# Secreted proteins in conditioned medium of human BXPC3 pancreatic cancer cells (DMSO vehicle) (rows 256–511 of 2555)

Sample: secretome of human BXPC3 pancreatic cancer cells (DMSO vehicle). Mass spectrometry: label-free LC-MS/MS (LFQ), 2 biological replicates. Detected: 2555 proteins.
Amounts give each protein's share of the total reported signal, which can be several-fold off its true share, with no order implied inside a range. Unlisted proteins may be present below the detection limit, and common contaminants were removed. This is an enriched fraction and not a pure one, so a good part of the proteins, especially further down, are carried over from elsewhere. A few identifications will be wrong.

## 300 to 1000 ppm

| gene name | description | usual location |
| --- | --- | --- |
| ACY1 | Aminoacylase-1 | cytoplasm |
| ADGRG6 | Adhesion G-protein coupled receptor G6 | cell membrane |
| ADH5 | Alcohol dehydrogenase class-3 | cytoplasm |
| AHNAK2 | Protein AHNAK2 | nucleus |
| AK2 | Adenylate kinase 2, mitochondrial | mitochondrion |
| AKR1A1 | Aldo-keto reductase family 1 member A1 | cytoplasm and cytosol |
| AKR1B10 | Aldo-keto reductase family 1 member B10 | lysosome and secreted |
| ALDH1A3 | Retinaldehyde dehydrogenase 3 | cytoplasm |
| ALDH3A1 | Aldehyde dehydrogenase, dimeric NADP-preferring | cytoplasm |
| ANXA10 | Annexin A10 |  |
| APEH | Acylamino-acid-releasing enzyme | cytoplasm |
| ARCN1 | Coatomer subunit delta | cytoplasm and Golgi |
| ARHGDIA | Rho GDP-dissociation inhibitor 1 | cytoplasm |
| ARPC2 | Actin-related protein 2/3 complex subunit 2 | cytoplasm and cytoskeleton |
| ATP5F1B | ATP synthase F(1) complex subunit beta, mitochondrial | mitochondrion |
| ATP6AP1 | V-type proton ATPase subunit S1 | endoplasmic reticulum and cytoplasmic vesicle |
| B4GALT1 | Beta-1,4-galactosyltransferase 1 | Golgi and cell membrane |
| BANF1 | Barrier-to-autointegration factor | nucleus and chromosome |
| C1R | Complement C1r subcomponent | secreted and cell surface |
| C1S | Complement C1s subcomponent | secreted and cell surface |
| CAPG | Macrophage-capping protein | nucleus and cytoplasm |
| CAPN1 | Calpain-1 catalytic subunit | cytoplasm and cell membrane |
| CAPRIN1 | Caprin-1 | cytoplasm and cytoplasmic ribonucleoprotein granule |
| CAST | Calpastatin |  |
| CAVIN1 | Caveolae-associated protein 1 | membrane and caveola |
| CBX3 | Chromobox protein homolog 3 | nucleus |
| CCT2 | T-complex protein 1 subunit beta | cytoplasm |
| CCT3 | T-complex protein 1 subunit gamma | cytoplasm |
| CCT4 | T-complex protein 1 subunit delta | cytoplasm and melanosome |
| CCT6A | T-complex protein 1 subunit zeta | cytoplasm |
| CD59 | CD59 glycoprotein | cell membrane and secreted |
| CDH3 | Cadherin-3 | cell membrane |
| CEACAM5 | Cell adhesion molecule CEACAM5 | cell membrane and apical cell membrane |
| CLIC1 | Chloride intracellular channel protein 1 | nucleus and cytoplasm |
| CLIP1 | CAP-Gly domain-containing linker protein 1 | cytoplasm and cytoskeleton |
| CLTA | Clathrin light chain A | cytoplasmic vesicle membrane and membrane |
| CNPY2 | Protein canopy homolog 2 | endoplasmic reticulum |
| COL1A1 | Collagen alpha-1(I) chain | secreted and extracellular space |
| CORO1B | Coronin-1B | cytoplasm and cytoskeleton |
| CPE | Carboxypeptidase E | cytoplasmic vesicle and secretory vesicle |
| CRABP2 | Cellular retinoic acid-binding protein 2 | cytoplasm and endoplasmic reticulum |
| CROCC | Rootletin | cytoplasm and cytoskeleton |
| CTBS | Di-N-acetylchitobiase | lysosome |
| CTNNB1 | Catenin beta-1 | cytoplasm and nucleus |
| CTSL | Procathepsin L | lysosome and apical cell membrane |
| DDAH1 | N(G),N(G)-dimethylarginine dimethylaminohydrolase 1 |  |
| DDB1 | DNA damage-binding protein 1 | cytoplasm and nucleus |
| DDT/DDTL | D-dopachrome decarboxylase | cytoplasm |
| DDX39B/DDX39A | Spliceosome RNA helicase DDX39B | nucleus and cytoplasm |
| DNAJB11 | DnaJ homolog subfamily B member 11 | endoplasmic reticulum |
| DPP3 | Dipeptidyl peptidase 3 | cytoplasm and cytosol |
| EEA1 | Early endosome antigen 1 | cytoplasm and early endosome membrane |
| EHD2 | EH domain-containing protein 2 | cell membrane and membrane |
| EIF3A | Eukaryotic translation initiation factor 3 subunit A | cytoplasm |
| EIF3I | Eukaryotic translation initiation factor 3 subunit I | cytoplasm |
| EIF4A1 | Eukaryotic initiation factor 4A-I | cytoplasm and perinuclear region |
| EIF4B | Eukaryotic translation initiation factor 4B |  |
| ELOB | Elongin-B | nucleus |
| EML2 | Echinoderm microtubule-associated protein-like 2 | cytoplasm and cytoskeleton |
| ERP44 | Endoplasmic reticulum resident protein 44 | endoplasmic reticulum |
| ERVMER34-1 | Endogenous retroviral envelope protein HEMO | cell membrane and secreted |
| F11R | Junctional adhesion molecule A | cell junction and tight junction |
| FABP5 | Fatty acid-binding protein 5 | cytoplasm and nucleus |
| FASN | Fatty acid synthase | cytoplasm and melanosome |
| FKBP4 | Peptidyl-prolyl cis-trans isomerase FKBP4 | cytoplasm and cytosol |
| FN1 | Fibronectin | secreted and extracellular space |
| G3BP1 | Ras GTPase-activating protein-binding protein 1 | cytoplasm and cytosol |
| G6PD | Glucose-6-phosphate 1-dehydrogenase | cytoplasm and cytosol |
| GALNT2 | Polypeptide N-acetylgalactosaminyltransferase 2 | Golgi and secreted |
| GANAB | Neutral alpha-glucosidase AB | endoplasmic reticulum and Golgi |
| GDF15 | Growth/differentiation factor 15 | secreted |
| GDI2 | Rab GDP dissociation inhibitor beta | cytoplasm and membrane |
| GLUL | Glutamine synthetase | cytoplasm and cytosol |
| GM2A | Ganglioside GM2 activator | lysosome |
| GNS | N-acetylglucosamine-6-sulfatase | lysosome |
| H1-2/H1-4/H1-3 | Histone H1.2 | nucleus and chromosome |
| H2AC14/H2AC12/H2AJ/… | Histone H2A type 1-J | nucleus and chromosome |
| HCFC1 | Host cell factor 1 | cytoplasm and nucleus |
| HDGF | Hepatoma-derived growth factor | nucleus and cytoplasm |
| HEBP2 | Heme-binding protein 2 | cytoplasm and mitochondrion |
| HEXB | Beta-hexosaminidase subunit beta | lysosome and cytoplasmic vesicle |
| HLA-C | HLA class I histocompatibility antigen, C alpha chain | cell membrane and endoplasmic reticulum |
| HNRNPC | Heterogeneous nuclear ribonucleoproteins C1/C2 | nucleus |
| HNRNPD | Heterogeneous nuclear ribonucleoprotein D0 | nucleus and cytoplasm |
| HNRNPL | Heterogeneous nuclear ribonucleoprotein L | nucleus and nucleoplasm |
| HNRNPM | Heterogeneous nuclear ribonucleoprotein M | nucleus and nucleolus |
| HNRNPU | Heterogeneous nuclear ribonucleoprotein U | nucleus and chromosome |
| HPRT1 | Hypoxanthine-guanine phosphoribosyltransferase | cytoplasm |
| HSPA4 | Heat shock 70 kDa protein 4 | cytoplasm |
| HSPA9 | Stress-70 protein, mitochondrial | mitochondrion and nucleus |
| HSPH1 | Heat shock protein 105 kDa | cytoplasm |
| HTRA1 | Serine protease HTRA1 | cell membrane and secreted |
| IDH1 | Isocitrate dehydrogenase [NADP] cytoplasmic | cytoplasm and cytosol |
| IGFBP5 | Insulin-like growth factor-binding protein 5 | secreted and cytoplasm |
| IQGAP1 | Ras GTPase-activating-like protein IQGAP1 | cell membrane and nucleus |
| ISYNA1 | Inositol-3-phosphate synthase 1 | cytoplasm |
| ITGB4 | Integrin beta-4 | cell membrane and cell junction |
| ITM2B | Integral membrane protein 2B | Golgi and cell membrane |
| KLK10 | Kallikrein-10 | secreted |
| LAMP1 | Lysosome-associated membrane glycoprotein 1 | lysosome and endosome membrane |
| LAMP2 | Lysosome-associated membrane glycoprotein 2 | lysosome and endosome membrane |
| LGALS1 | Galectin-1 | secreted and extracellular space |
| LMNB2 | Lamin-B2 | nucleus |
| LY6D | Lymphocyte antigen 6D | cell membrane |
| LYPD3 | Ly6/PLAUR domain-containing protein 3 | cell membrane |
| MAP2K1 | Dual specificity mitogen-activated protein kinase kinase 1 | cytoplasm and cytoskeleton |
| MDH1 | Malate dehydrogenase, cytoplasmic | cytoplasm and cytosol |
| MIF | Macrophage migration inhibitory factor | secreted and cytoplasm |
| MMP1 | Interstitial collagenase | secreted and extracellular space |
| MMP13 | Collagenase 3 | secreted and extracellular space |
| NASP | Nuclear autoantigenic sperm protein | cytoplasm and nucleus |
| NAXD | ATP-dependent (S)-NAD(P)H-hydrate dehydratase | mitochondrion |
| NECTIN2 | Nectin-2 | cell membrane |
| NHERF1 | Na(+)/H(+) exchange regulatory cofactor NHE-RF1 | cytoplasm and apical cell membrane |
| NONO | Non-POU domain-containing octamer-binding protein | nucleus and nucleolus |
| NPEPPS | Puromycin-sensitive aminopeptidase | cytoplasm and cytosol |
| NSFL1C | NSFL1 cofactor p47 | nucleus and Golgi |
| OAF | Out at first protein homolog |  |
| PDCD6IP | Programmed cell death 6-interacting protein | cytoplasm and cytosol |
| PDLIM1 | PDZ and LIM domain protein 1 | cytoplasm and cytoskeleton |
| PEPD | Xaa-Pro dipeptidase |  |
| PGD | 6-phosphogluconate dehydrogenase, decarboxylating | cytoplasm |
| PGM1 | Phosphoglucomutase-1 | cytoplasm |
| PLAU | Urokinase-type plasminogen activator | secreted |
| PNP | Purine nucleoside phosphorylase | cytoplasm |
| PPA1 | Inorganic pyrophosphatase | cytoplasm |
| PRDX3 | Thioredoxin-dependent peroxide reductase, mitochondrial | mitochondrion and cytoplasm |
| PRMT1 | Protein arginine N-methyltransferase 1 | nucleus and nucleoplasm |
| PRNP | Major prion protein | cell membrane and Golgi |
| PROCR | Endothelial protein C receptor | membrane |
| PRPF19 | Pre-mRNA-processing factor 19 | nucleus and nucleoplasm |
| PSMA1 | Proteasome subunit alpha type-1 | cytoplasm and nucleus |
| PSMA2 | Proteasome subunit alpha type-2 | cytoplasm and nucleus |
| PSMA5 | Proteasome subunit alpha type-5 | cytoplasm and nucleus |
| PSMA7 | Proteasome subunit alpha type-7 | cytoplasm and nucleus |
| PSMB1 | Proteasome subunit beta type-1 | cytoplasm and nucleus |
| PSMB4 | Proteasome subunit beta type-4 | cytoplasm and nucleus |
| PSMB7 | Proteasome subunit beta type-7 | cytoplasm and nucleus |
| PSME1 | Proteasome activator complex subunit 1 |  |
| PTMS | Parathymosin |  |
| PTPRF | Receptor-type tyrosine-protein phosphatase F | membrane |
| RAB7A | Ras-related protein Rab-7a | cytoplasmic vesicle and phagosome membrane |
| RAN | GTP-binding nuclear protein Ran | nucleus and cytoplasm |
| RBMX | RNA-binding motif protein, X chromosome | nucleus |
| RPS21 | Small ribosomal subunit protein eS21 | cytoplasm and cytosol |
| RPS27A | Ubiquitin-ribosomal protein eS31 fusion protein | cytoplasm and nucleus |
| RRBP1 | Ribosome-binding protein 1 | endoplasmic reticulum |
| S100A13 | Protein S100-A13 | cytoplasm and secreted |
| S100A16 | Protein S100-A16 | nucleus and nucleolus |
| SERBP1 | SERPINE1 mRNA-binding protein 1 | cytoplasm and nucleus |
| SERPINB2 | Plasminogen activator inhibitor 2 | cytoplasm and secreted |
| SF3A1 | Splicing factor 3A subunit 1 | nucleus |
| SND1 | Staphylococcal nuclease domain-containing protein 1 | cytoplasm and nucleus |
| SOD2 | Superoxide dismutase [Mn], mitochondrial | mitochondrion |
| SPON2 | Spondin-2 | secreted and extracellular space |
| SRSF2 | Serine/arginine-rich splicing factor 2 | nucleus and nucleoplasm |
| SYNCRIP | Heterogeneous nuclear ribonucleoprotein Q | cytoplasm and microsome |
| SYNE2 | Nesprin-2 | nucleus and sarcoplasmic reticulum membrane |
| TCP1 | T-complex protein 1 subunit alpha | cytoplasm and cytosol |
| TFG | Protein TFG | endoplasmic reticulum |
| TGM2 | Protein-glutamine gamma-glutamyltransferase 2 | cytoplasm and cytosol |
| THBS1 | Thrombospondin-1 | secreted and cell surface |
| TIMP2 | Metalloproteinase inhibitor 2 | secreted |
| TJP2 | Tight junction protein 2 | cell junction and adherens junction |
| TLN1 | Talin-1 | cell projection and ruffle membrane |
| TMOD3 | Tropomodulin-3 | cytoplasm and cytoskeleton |
| TPM2 | Tropomyosin beta chain | cytoplasm and cytoskeleton |
| TPP1 | Tripeptidyl-peptidase 1 | lysosome and melanosome |
| TRA2B | Transformer-2 protein homolog beta | nucleus |
| TRIM28 | Transcription intermediary factor 1-beta | nucleus |
| TUBB4B/TUBB4A | Tubulin beta-4B chain | cytoplasm and cytoskeleton |
| TXNDC12 | Thioredoxin domain-containing protein 12 | endoplasmic reticulum |
| TXNDC17 | Thioredoxin domain-containing protein 17 | cytoplasm |
| TXNDC5 | Thioredoxin domain-containing protein 5 | endoplasmic reticulum |
| TXNRD1 | Thioredoxin reductase 1, cytoplasmic | cytoplasm and nucleus |
| UBA2 | SUMO-activating enzyme subunit 2 | cytoplasm and nucleus |
| VASP | Vasodilator-stimulated phosphoprotein | cytoplasm and cytoskeleton |
| VEGFA | Vascular endothelial growth factor A, long form | cytoplasm and nucleus |
| WARS1 | Tryptophan--tRNA ligase, cytoplasmic | cytoplasm |
| XRCC6 | X-ray repair cross-complementing protein 6 | nucleus and chromosome |
| YBX1 | Y-box-binding protein 1 | cytoplasm and nucleus |
| YWHAQ | 14-3-3 protein theta | cytoplasm |

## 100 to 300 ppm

| symbol | name | usual location |
| --- | --- | --- |
| ACTR3 | Actin-related protein 3 | cytoplasm and cytoskeleton |
| BLVRB | Flavin reductase (NADPH) | cytoplasm |
| BSG | Basigin | melanosome and cell membrane |
| CANT1 | Soluble calcium-activated nucleotidase 1 | endoplasmic reticulum and Golgi |
| CDC37 | Hsp90 co-chaperone Cdc37 | cytoplasm |
| CDK1 | Cyclin-dependent kinase 1 | nucleus and cytoplasm |
| CFD | Complement factor D | secreted |
| CLTC | Clathrin heavy chain 1 | cytoplasmic vesicle membrane and membrane |
| CMPK1 | UMP-CMP kinase | nucleus and cytoplasm |
| CNDP2 | Cytosolic non-specific dipeptidase | cytoplasm |
| DNASE2 | Deoxyribonuclease-2-alpha | lysosome |
| DUT | Deoxyuridine 5'-triphosphate nucleotidohydrolase, mitochondrial | nucleus and mitochondrion |
| ECH1 | Delta(3,5)-Delta(2,4)-dienoyl-CoA isomerase, mitochondrial | mitochondrion and peroxisome |
| EIF4G1 | Eukaryotic translation initiation factor 4 gamma 1 | cytoplasm and nucleus |
| EIF6 | Eukaryotic translation initiation factor 6 | cytoplasm and nucleus |
| ELOC | Elongin-C | nucleus |
| EPB41L1 | Band 4.1-like protein 1 | cytoplasm and cytoskeleton |
| ERP29 | Endoplasmic reticulum resident protein 29 | endoplasmic reticulum and melanosome |
| FH | Fumarate hydratase, mitochondrial | mitochondrion and cytoplasm |
| FUBP1 | Far upstream element-binding protein 1 | nucleus |
| GGCT | Gamma-glutamylcyclotransferase |  |
| GMFB | Glia maturation factor beta |  |
| GRPEL1 | GrpE protein homolog 1, mitochondrial | mitochondrion |
| HCLS1 | Hematopoietic lineage cell-specific protein | membrane and cytoplasm |
| HMGA1 | High mobility group protein HMG-I/HMG-Y | nucleus and chromosome |
| HS3ST1 | Heparan sulfate glucosamine 3-O-sulfotransferase 1 | Golgi |
| KLK11 | Kallikrein-11 | secreted and Golgi |
| KPNB1 | Importin subunit beta-1 | cytoplasm and nucleus |
| LRP1 | Prolow-density lipoprotein receptor-related protein 1 | cell membrane and membrane |
| LSM8 | U6 snRNA-associated Sm-like protein LSm8 | nucleus |
| MAGOH/MAGOHB | Protein mago nashi homolog | nucleus and cytoplasm |
| MANBA | Beta-mannosidase | lysosome |
| MYDGF | Myeloid-derived growth factor | secreted and endoplasmic reticulum |
| MYH14 | Myosin-14 |  |
| NACA | Nascent polypeptide-associated complex subunit alpha | cytoplasm and nucleus |
| NAMPT | Nicotinamide phosphoribosyltransferase | nucleus and cytoplasm |
| NAP1L4 | Nucleosome assembly protein 1-like 4 | nucleus and cytoplasm |
| NEDD4 | E3 ubiquitin-protein ligase NEDD4 | cytoplasm and nucleus |
| NKTR | NK-tumor recognition protein | cell membrane |
| NUCKS1 | Nuclear ubiquitous casein and cyclin-dependent kinase substrate 1 | nucleus and chromosome |
| NUDT5 | ADP-sugar pyrophosphatase | nucleus |
| OTUB1 | Ubiquitin thioesterase OTUB1 | cytoplasm |
| PABPC1/PABPC3 | Polyadenylate-binding protein 1 | cytoplasm and stress granule |
| PAFAH1B3 | Platelet-activating factor acetylhydrolase IB subunit alpha1 | cytoplasm |
| PDIA6 | Protein disulfide-isomerase A6 | endoplasmic reticulum and cell membrane |
| PPP2R1A | Serine/threonine-protein phosphatase 2A 65 kDa regulatory subunit A alpha isoform | cytoplasm and nucleus |
| PTGFRN | Prostaglandin F2 receptor negative regulator | endoplasmic reticulum and Golgi |
| RANBP1 | Ran-specific GTPase-activating protein |  |
| REXO2 | Oligoribonuclease, mitochondrial | mitochondrion and cytoplasm |
| RNASET2 | Ribonuclease T2 | secreted and lysosome |
| RPLP0 | Large ribosomal subunit protein uL10 | nucleus and cytoplasm |
| RPS12 | Small ribosomal subunit protein eS12 | cytoplasm and nucleus |
| RPSA | Small ribosomal subunit protein uS2 | cell membrane and cytoplasm |
| RUVBL2 | RuvB-like 2 | nucleus and nucleoplasm |
| S100A4 | Protein S100-A4 | secreted and nucleus |
| SAE1 | SUMO-activating enzyme subunit 1 | nucleus |
| SCRN1 | Secernin-1 | cytoplasm |
| SDC1 | Syndecan-1 | membrane and secreted |
| SEMA7A | Semaphorin-7A | cell membrane |
| SEPTIN2 | Septin-2 | cytoplasm and cytoskeleton |
| SF3B1 | Splicing factor 3B subunit 1 | nucleus |
| SMPDL3A | Cyclic GMP-AMP phosphodiesterase SMPDL3A | secreted |
| SNRNP70 | U1 small nuclear ribonucleoprotein 70 kDa | nucleus and nucleoplasm |
| SPINT2 | Kunitz-type protease inhibitor 2 | cell membrane and cytoplasm |
| SRSF6 | Serine/arginine-rich splicing factor 6 | nucleus |
| SRSF9 | Serine/arginine-rich splicing factor 9 | nucleus |
| SSB | Lupus La protein | nucleus |
| TACSTD2 | Tumor-associated calcium signal transducer 2 | membrane |
| TCOF1 | Treacle protein | nucleus and nucleolus |
| TNFRSF21 | Tumor necrosis factor receptor superfamily member 21 | cell membrane |
| UBE2N/UBE2NL | Ubiquitin-conjugating enzyme E2 N | nucleus and cytoplasm |
| UCHL3 | Ubiquitin carboxyl-terminal hydrolase isozyme L3 | cytoplasm |
| VIM | Vimentin | cytoplasm and cytoskeleton |
| XRCC5 | X-ray repair cross-complementing protein 5 | nucleus and nucleolus |